Metabolites identified in ground paprika (Capsicum annuum) by positive-mode LC-MS/MS

Ground paprika, the dried and milled fruit of sweet or mild peppers, was frozen, extracted with ethanol and profiled by C18 reverse-phase liquid chromatography with tandem mass spectrometry in positive ion mode. Paprika gets its red colour from carotenoids. Names were assigned by matching fragment spectra to libraries.

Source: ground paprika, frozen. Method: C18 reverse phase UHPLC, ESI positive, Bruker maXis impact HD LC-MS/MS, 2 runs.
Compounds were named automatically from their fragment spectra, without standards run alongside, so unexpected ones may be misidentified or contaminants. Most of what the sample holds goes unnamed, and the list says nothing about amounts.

  1-beta-D-Glucopyranosyl-tryptophan | identified in 2 of 2 runs
  Riboflavin | identified in 2 of 2 runs
  Tetrahydroharman-3-carboxylic acid | identified in 2 of 2 runs
  Feruloylputrescine | identified in 1 of 2 runs
  Feruloyltyramine | identified in 1 of 2 runs
  Isoschaftoside | identified in 1 of 2 runs
  Loliolide | identified in 1 of 2 runs
  N6-Threonylcarbamoyladenosine | identified in 1 of 2 runs
  Phenylalanine | identified in 1 of 2 runs

Feruloyltyramine and feruloylputrescine are hydroxycinnamic acid amides, a class well known in Capsicum and other nightshades. Loliolide is a breakdown product of carotenoids, fitting a spice that is rich in these pigments, and isoschaftoside is a flavone C-glycoside.